Title: Zea mays LOC100280410 (Chlorophyll a-b binding protein, chloroplastic)

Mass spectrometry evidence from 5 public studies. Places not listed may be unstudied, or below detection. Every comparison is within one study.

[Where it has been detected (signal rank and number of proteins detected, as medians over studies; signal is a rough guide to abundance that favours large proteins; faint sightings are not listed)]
• leaf | #120 of 1500 (3 studies, 81 to 240)
• leaf (Zea mays with Bipolaris maydis) | #260 of 680 (1 study)

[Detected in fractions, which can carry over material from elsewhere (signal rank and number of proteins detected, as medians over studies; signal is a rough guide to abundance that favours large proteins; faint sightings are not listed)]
• leaf, depleted of abundant proteins | #560 of 2100 (1 study)

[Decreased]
• leaves of popcorn maize seedlings of the osmotic-tolerant inbred line 1824-2 | PEG osmotic stress vs control in tolerant line | 12-fold (n=3)
• leaves of popcorn maize seedlings of the osmotic-sensitive inbred line 1877-3 | PEG osmotic stress vs control in sensitive line | 23-fold (n=3)